Rattus norvegicus Qk (Qk protein) [B0BNF5]

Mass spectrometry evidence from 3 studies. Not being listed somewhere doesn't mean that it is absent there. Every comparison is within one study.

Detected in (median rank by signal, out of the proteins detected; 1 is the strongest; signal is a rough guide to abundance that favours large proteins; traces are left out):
neurointermediate lobe of pituitary: #2500 of 7800 (1 study)
heart: #2600 of 6700 (1 study)
Sertoli cells: #2600 of 4400 (1 study)
spermatocytes: #2700 of 4300 (1 study)
spermatids: #2700 of 4200 (1 study)